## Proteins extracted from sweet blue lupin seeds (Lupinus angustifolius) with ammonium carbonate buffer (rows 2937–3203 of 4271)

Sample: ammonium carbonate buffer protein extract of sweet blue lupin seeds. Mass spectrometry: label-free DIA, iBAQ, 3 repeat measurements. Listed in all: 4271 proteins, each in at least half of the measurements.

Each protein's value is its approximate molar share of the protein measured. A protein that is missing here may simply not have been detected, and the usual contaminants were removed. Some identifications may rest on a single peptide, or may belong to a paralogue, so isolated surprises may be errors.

rank	gene	description	amount (ppm)
2937	TanjilG_21200	Integrase catalytic domain-containing protein	2.1
2938	TanjilG_17483	Uncharacterized protein	2.1
2939	TanjilG_05490	Tobamovirus multiplication protein 2A	2.1
2940	TanjilG_26756	Calmodulin	2.1
2941	TanjilG_29311	RNA helicase	2.1
2942	TanjilG_23756	RRM domain-containing protein	2.1
2943	A0A1J7GM87	C3H1-type domain-containing protein	2.1
2944	A0A4P1QW03	Uncharacterized protein	2.1
2945	TanjilG_19805	Trafficking protein particle complex subunit 8	2.1
2946	TanjilG_15815	Biotin carboxyl carrier protein of acetyl-CoA carboxylase	2.1
2947	TanjilG_29274	Transglutaminase-like domain-containing protein	2.1
2948	TanjilG_18119	non-specific serine/threonine protein kinase	2.1
2949	TanjilG_31083	Nas2 N-terminal domain-containing protein	2.1
2950	TanjilG_22854	Ferredoxin--NADP reductase, chloroplastic	2.1
2951	TanjilG_26605	Acetolactate synthase	2.1
2952	TanjilG_17980	Acyl-activating enzyme 1, peroxisomal	2.1
2953	TanjilG_28227	procollagen-proline 4-dioxygenase	2.1
2954	TanjilG_24477	Exocyst complex component Sec3 PIP2-binding N-terminal domain-containing protein	2.1
2955	TanjilG_29315	CMP/dCMP-type deaminase domain-containing protein	2.1
2956	TanjilG_24325	Splicing factor 3B subunit 4	2.1
2957	TanjilG_12337	L-ascorbate oxidase homolog	2.1
2958	A0A4P1QXZ3	Large ribosomal subunit protein uL18c	2.1
2959	TanjilG_32042	RRM domain-containing protein	2.1
2960	TanjilG_24052	Uncharacterized protein	2.1
2961	TanjilG_32465	Lipoyl-binding domain-containing protein	2.1
2962	TanjilG_26950	DOG1 domain-containing protein	2
2963	TanjilG_00156	GB1/RHD3-type G domain-containing protein	2
2964	TanjilG_20056	Protein LTV1 homolog	2
2965	TanjilG_29799	RRM domain-containing protein	2
2966	TanjilG_29332	Ribulose bisphosphate carboxylase/oxygenase activase, chloroplastic	2
2967	TanjilG_16487	Exocyst complex component	2
2968	TanjilG_08945	non-specific serine/threonine protein kinase	2
2969	TanjilG_24385	PCI domain-containing protein	2
2970	TanjilG_27671	ATP-dependent Clp protease proteolytic subunit	2
2971	TanjilG_17514	B30.2/SPRY domain-containing protein	2
2972	TanjilG_15811	Ketoreductase domain-containing protein	2
2973	TanjilG_15041	FAS1 domain-containing protein	2
2974	TanjilG_17862	CRAL-TRIO domain-containing protein	2
2975	TanjilG_27194	aminocyclopropanecarboxylate oxidase	2
2976	A0A1J7HEA9	DNA polymerase kappa	2
2977	TanjilG_07506	Hexosyltransferase	2
2978	TanjilG_26038	Aminomethyltransferase	2
2979	TanjilG_06296	DDRGK domain-containing protein 1	2
2980	TanjilG_05474	Calcineurin B-like protein	2
2981	TanjilG_04919	glycerol kinase	2
2982	TanjilG_06584	Tr-type G domain-containing protein	2
2983	TanjilG_07995	Methyltransferase type 11 domain-containing protein	2
2984	TanjilG_25434	Rab escort protein 1	2
2985	TanjilG_03996	Protein SGT1 homolog	2
2986	TanjilG_27056	CCHC-type domain-containing protein	2
2987	TanjilG_14123	COP9 signalosome complex subunit 2	2
2988	TanjilG_00186	DEK-C domain-containing protein	2
2989	A0A1J7FVU9	P-type Ca(2+) transporter	2
2990	TanjilG_18849	glucan endo-1,3-beta-D-glucosidase	2
2991	TanjilG_18838	Isocitrate dehydrogenase	2
2992	TanjilG_21085	Uncharacterized protein	2
2993	TanjilG_17534	CCHC-type domain-containing protein	2
2994	TanjilG_17940	HECT-type E3 ubiquitin transferase	2
2995	A0A4P1QQD0	Tudor domain-containing protein	2
2996	TanjilG_17901	Glycolipid transfer protein domain-containing protein	2
2997	TanjilG_01494	FACT complex subunit	2
2998	TanjilG_26755	Glabrous enhancer-binding protein-like DBD domain-containing protein	1.9
2999	TanjilG_10392	Mitochondrial glycoprotein family protein	1.9
3000	TanjilG_00760	CTLH domain-containing protein	1.9
3001	TanjilG_15441	Vacuolar protein sorting-associated protein 51 homolog	1.9
3002	TanjilG_17973	Uncharacterized protein	1.9
3003	TanjilG_10679	RNA-binding protein Luc7-like 2	1.9
3004	TanjilG_03999	Pre-mRNA processing factor 4 (PRP4)-like domain-containing protein	1.9
3005	TanjilG_09215	GOLD domain-containing protein	1.9
3006	TanjilG_17495	2-phosphoglycerate kinase	1.9
3007	TanjilG_11665	Uncharacterized protein	1.9
3008	TanjilG_28800	Sulfurtransferase	1.9
3009	TanjilG_14338	Diphosphomevalonate decarboxylase	1.9
3010	TanjilG_22771	Misato Segment II tubulin-like domain-containing protein	1.9
3011	TanjilG_28579	1-(5-phosphoribosyl)-5-[(5-phosphoribosylamino)methylideneamino] imidazole-4-carboxamide isomerase HISN3, chloroplastic	1.9
3012	IPGPOLAND_0000021	heme oxygenase (biliverdin-producing)	1.9
3013	TanjilG_26126	Uncharacterized protein	1.9
3014	TanjilG_23048	DOG1 domain-containing protein	1.9
3015	TanjilG_02489	Tubulin gamma chain	1.9
3016	TanjilG_01753	Alpha-N-acetylglucosaminidase	1.9
3017	TanjilG_16857	PP2A regulatory subunit TAP46	1.9
3018	TanjilG_24795	DYW domain-containing protein	1.9
3019	TanjilG_13032	DNA polymerase V	1.9
3020	TanjilG_04316	ABC transporter domain-containing protein	1.9
3021	TanjilG_29830	RRM domain-containing protein	1.9
3022	TanjilG_28514	Tocopherol cyclase	1.9
3023	TanjilG_06372	Glycine-rich protein	1.9
3024	TanjilG_07656	RRM domain-containing protein	1.9
3025	TanjilG_04746	protein-tyrosine-phosphatase	1.9
3026	TanjilG_23471	Protein RER1	1.9
3027	TanjilG_30908	Rho termination factor-like N-terminal domain-containing protein	1.9
3028	TanjilG_11944	Eukaryotic translation initiation factor 3 subunit H	1.9
3029	A0A1J7I4U4	Uncharacterized protein	1.9
3030	TanjilG_23297	Phytanoyl-CoA dioxygenase	1.9
3031	TanjilG_29672	Calponin-homology (CH) domain-containing protein	1.9
3032	TanjilG_10738	Uncharacterized protein	1.9
3033	TanjilG_01120	UspA domain-containing protein	1.9
3034	TanjilG_27177	Uncharacterized protein	1.9
3035	TanjilG_09900	cytokinin dehydrogenase	1.9
3036	A0A4P1R9E9	Nucleolar GTP-binding protein 1	1.9
3037	A0A1J7H454	ATP synthase protein MI25	1.9
3038	A0A1J7IRE0	RING-type E3 ubiquitin transferase	1.9
3039	TanjilG_04084	CREG-like beta-barrel domain-containing protein	1.9
3040	TanjilG_33017	S1 motif domain-containing protein	1.9
3041	TanjilG_22491	Fe-S metabolism associated domain-containing protein	1.9
3042	TanjilG_20033	4-coumarate--CoA ligase	1.9
3043	TanjilG_03211	Large ribosomal subunit protein bL9c	1.9
3044	TanjilG_07472	ATP citrate synthase	1.9
3045	TanjilG_31841	Ketol-acid reductoisomerase	1.9
3046	TanjilG_15381	FAS1 domain-containing protein	1.9
3047	TanjilG_17405	peptidyl-tRNA hydrolase	1.9
3048	TanjilG_11048	SAP domain-containing protein	1.9
3049	TanjilG_18855	Protein AAR2 homolog	1.9
3050	TanjilG_25897	cysteine desulfurase	1.9
3051	TanjilG_31735	Uncharacterized protein	1.9
3052	TanjilG_07147	Uncharacterized protein	1.8
3053	TanjilG_24406	Trafficking protein particle complex subunit 13	1.8
3054	TanjilG_13531	Mon2/Sec7/BIG1-like HDS domain-containing protein	1.8
3055	TanjilG_28814	Nucleoprotein TPR/MLP1-2 domain-containing protein	1.8
3056	TanjilG_26878	DUF4408 domain-containing protein	1.8
3057	TanjilG_00808	Calponin-homology (CH) domain-containing protein	1.8
3058	TanjilG_23747	Peptidase S8/S53 domain-containing protein	1.8
3059	TanjilG_11541	Uncharacterized protein	1.8
3060	TanjilG_20766	Serine/threonine-protein phosphatase	1.8
3061	TanjilG_07402	Uncharacterized protein	1.8
3062	TanjilG_12284	phosphopyruvate hydratase	1.8
3063	TanjilG_02747	Autophagy-related protein 18a	1.8
3064	TanjilG_22697	Mannosyltransferase	1.8
3065	TanjilG_02574	glucosamine-phosphate N-acetyltransferase	1.8
3066	A0A4P1RDY5	RBR-type E3 ubiquitin transferase	1.8
3067	TanjilG_04379	B-like cyclin	1.8
3068	TanjilG_23288	HIT domain-containing protein	1.8
3069	TanjilG_28804	Defective in cullin neddylation protein	1.8
3070	TanjilG_07623	Coatomer subunit delta	1.8
3071	TanjilG_20430	Protein RRP5 homolog	1.8
3072	TanjilG_07646	glutathione transferase	1.8
3073	TanjilG_08043	Homeobox domain-containing protein	1.8
3074	TanjilG_00653	Eukaryotic translation initiation factor 3 subunit F	1.8
3075	TanjilG_24856	(S)-2-hydroxy-acid oxidase	1.8
3076	TanjilG_10506	NAD-dependent epimerase/dehydratase domain-containing protein	1.8
3077	TanjilG_21967	Tubulin beta chain	1.8
3078	TanjilG_31419	Omega-hydroxypalmitate O-feruloyl transferase	1.8
3079	TanjilG_25561	Aminotransferase class I/classII large domain-containing protein	1.8
3080	TanjilG_32606	NAB domain-containing protein	1.8
3081	A0A4P1R2L7	RRM domain-containing protein	1.8
3082	TanjilG_05504	Peptidase A1 domain-containing protein	1.8
3083	TanjilG_10914	Cell division cycle protein 48 homolog	1.8
3084	A0A1J7IP67	WPP domain-containing protein	1.8
3085	TanjilG_30845	Clp R domain-containing protein	1.8
3086	TanjilG_08109	Nitroreductase domain-containing protein	1.8
3087	TanjilG_23384	glucan endo-1,3-beta-D-glucosidase	1.8
3088	TanjilG_32596	Biogenesis of lysosome-related organelles complex 1 subunit 1	1.8
3089	TanjilG_07592	Mannosyl-oligosaccharide glucosidase	1.8
3090	TanjilG_28968	STM1-like N-terminal domain-containing protein	1.8
3091	TanjilG_31677	S1 motif domain-containing protein	1.8
3092	TanjilG_13015	SGNH hydrolase-type esterase domain-containing protein	1.8
3093	TanjilG_20446	Uncharacterized protein	1.8
3094	TanjilG_00706	ubiquitinyl hydrolase 1	1.8
3095	TanjilG_19625	Lysosomal Pro-X carboxypeptidase	1.7
3096	A0A1J7I1S3	U6 snRNA-associated Sm-like protein LSm4	1.7
3097	A0A1J7HGE9	SEC7 domain-containing protein	1.7
3098	TanjilG_13554	S-adenosylmethionine synthase	1.7
3099	TanjilG_20927	RRM domain-containing protein	1.7
3100	TanjilG_20720	alanine transaminase	1.7
3101	TanjilG_18276	Galacturonokinase	1.7
3102	TanjilG_26983	Uncharacterized protein	1.7
3103	TanjilG_16708	Histone-binding protein RBBP4-like N-terminal domain-containing protein	1.7
3104	TanjilG_26147	FGGY carbohydrate kinase domain-containing protein	1.7
3105	TanjilG_25958	phosphoribosylformylglycinamidine cyclo-ligase	1.7
3106	TanjilG_17644	Uncharacterized protein	1.7
3107	TanjilG_28352	VHS domain-containing protein	1.7
3108	TanjilG_09720	ATP synthase subunit gamma	1.7
3109	TanjilG_06828	NEDD8-activating enzyme E1 catalytic subunit	1.7
3110	TanjilG_27604	Cyclic phosphodiesterase	1.7
3111	TanjilG_03935	Uncharacterized protein	1.7
3112	TanjilG_09917	D-aminoacyl-tRNA deacylase	1.7
3113	TanjilG_07853	CHD3-type chromatin-remodeling factor PICKLE	1.7
3114	TanjilG_00051	Glutathione peroxidase	1.7
3115	A0A394DAX3	BAHD acyltransferase DCR	1.7
3116	TanjilG_02806	Phosphate-induced protein	1.7
3117	TanjilG_21067	Uridine 5'-monophosphate synthase	1.7
3118	TanjilG_19481	Eukaryotic translation initiation factor 2 subunit beta	1.7
3119	TanjilG_25627	Costars domain-containing protein	1.7
3120	TanjilG_27966	H15 domain-containing protein	1.7
3121	TanjilG_24806	Thioredoxin domain-containing protein	1.7
3122	TanjilG_18495	non-specific serine/threonine protein kinase	1.7
3123	A0A1J7GVN6	WH1 domain-containing protein	1.7
3124	TanjilG_21211	MBD domain-containing protein	1.7
3125	TanjilG_03261	tRNA ligase phosphodiesterase domain-containing protein	1.7
3126	TanjilG_02702	Peptidase A1 domain-containing protein	1.7
3127	TanjilG_27105	Uncharacterized protein	1.7
3128	TanjilG_06869	acetyl-CoA C-acyltransferase	1.7
3129	TanjilG_26422	Inositol-1-monophosphatase	1.7
3130	A0A1J7G7Y7	protein-serine/threonine phosphatase	1.7
3131	TanjilG_20742	aldehyde dehydrogenase (NAD(+))	1.7
3132	TanjilG_18404	Alanyl-transfer RNA synthetases family profile domain-containing protein	1.7
3133	TanjilG_20375	NADH:ubiquinone oxidoreductase intermediate-associated protein 30 domain-containing protein	1.7
3134	TanjilG_00295	t-SNARE coiled-coil homology domain-containing protein	1.7
3135	TanjilG_19942	Plastid lipid-associated protein/fibrillin conserved domain-containing protein	1.7
3136	TanjilG_32956	Proteasome subunit beta	1.7
3137	TanjilG_29485	Adenylosuccinate lyase	1.7
3138	TanjilG_21375	PUM-HD domain-containing protein	1.7
3139	TanjilG_29030	small monomeric GTPase	1.7
3140	TanjilG_16105	DHHA1 domain-containing protein	1.7
3141	TanjilG_03712	Uncharacterized protein	1.6
3142	TanjilG_24996	Clathrin light chain	1.6
3143	TanjilG_29467	Ribulose bisphosphate carboxylase/oxygenase activase, chloroplastic	1.6
3144	TanjilG_08683	Matrin-type domain-containing protein	1.6
3145	TanjilG_27291	Ig-like domain-containing protein	1.6
3146	TanjilG_11642	DEK-C domain-containing protein	1.6
3147	TanjilG_24563	H15 domain-containing protein	1.6
3148	TanjilG_11696	ADP/ATP translocase	1.6
3149	TanjilG_30722	Nudix hydrolase domain-containing protein	1.6
3150	TanjilG_28359	HR-like lesion-inducer	1.6
3151	TanjilG_28667	J domain-containing protein	1.6
3152	TanjilG_10004	CCR4-NOT transcription complex subunit 1	1.6
3153	TanjilG_31853	Peptidase A1 domain-containing protein	1.6
3154	TanjilG_13544	Uncharacterized protein	1.6
3155	TanjilG_06067	Galactose-1-phosphate uridyl transferase N-terminal domain-containing protein	1.6
3156	TanjilG_04780	Chorismate synthase	1.6
3157	TanjilG_27903	Mitogen-activated protein kinase	1.6
3158	TanjilG_16461	Cytochrome P450	1.6
3159	TanjilG_12915	non-specific serine/threonine protein kinase	1.6
3160	TanjilG_19497	Enhancer of mRNA-decapping protein 4 WD40 repeat region domain-containing protein	1.6
3161	TanjilG_01906	Uncharacterized protein	1.6
3162	TanjilG_03454	Tryptophan synthase beta chain-like PALP domain-containing protein	1.6
3163	TanjilG_32922	Malic enzyme	1.6
3164	TanjilG_21040	Amidase domain-containing protein	1.6
3165	TanjilG_14634	C3H1-type domain-containing protein	1.6
3166	TanjilG_00014	Diphthine--ammonia ligase	1.6
3167	TanjilG_13293	non-specific serine/threonine protein kinase	1.6
3168	TanjilG_17718	Palmitoyl-protein thioesterase 1	1.6
3169	TanjilG_22254	small monomeric GTPase	1.6
3170	TanjilG_23310	non-specific serine/threonine protein kinase	1.6
3171	TanjilG_16210	HIG1 domain-containing protein	1.6
3172	TanjilG_31867	pectinesterase	1.6
3173	TanjilG_05734	Ceramidase	1.6
3174	A0A1J7GNW7	MORF/ORRM1/DAG-like MORF domain-containing protein	1.6
3175	TanjilG_21291	Uncharacterized protein	1.6
3176	TanjilG_06756	CASP-like protein	1.6
3177	A0A1J7GMD9	Myosin motor domain-containing protein	1.5
3178	TanjilG_24159	Uncharacterized protein	1.5
3179	TanjilG_20959	Uncharacterized protein	1.5
3180	TanjilG_13092	Bet v I/Major latex protein domain-containing protein	1.5
3181	TanjilG_28129	Protein kinase domain-containing protein	1.5
3182	TanjilG_05499	Importin N-terminal domain-containing protein	1.5
3183	TanjilG_02306	non-specific serine/threonine protein kinase	1.5
3184	TanjilG_21553	Translation initiation factor eIF2B subunit alpha	1.5
3185	TanjilG_24458	7-dehydrocholesterol reductase	1.5
3186	TanjilG_17812	Pyridoxal phosphate homeostasis protein	1.5
3187	A0A1J7HS20	Serine/threonine-protein phosphatase	1.5
3188	TanjilG_01631	Glycosyltransferase	1.5
3189	TanjilG_29426	C2H2-type domain-containing protein	1.5
3190	TanjilG_01084	Pre-mRNA-processing protein 40A	1.5
3191	TanjilG_14639	Uncharacterized protein	1.5
3192	TanjilG_19388	RRM domain-containing protein	1.5
3193	TanjilG_05790	Protein HEAT INTOLERANT 4-like	1.5
3194	TanjilG_10823	factor independent urate hydroxylase	1.5
3195	TanjilG_25974	J domain-containing protein	1.5
3196	TanjilG_06276	Prokaryotic-type class I peptide chain release factors domain-containing protein	1.5
3197	TanjilG_00533	galactinol--sucrose galactosyltransferase	1.5
3198	TanjilG_22621	Peptidase A1 domain-containing protein	1.5
3199	TanjilG_29783	Fe2OG dioxygenase domain-containing protein	1.5
3200	TanjilG_14444	Mitochondrial glycoprotein family protein	1.5
3201	TanjilG_13242	Uncharacterized protein	1.5
3202	TanjilG_17847	Iron hydrogenase small subunit domain-containing protein	1.5
3203	TanjilG_12384	Glycoside hydrolase 123 catalytic domain-containing protein	1.5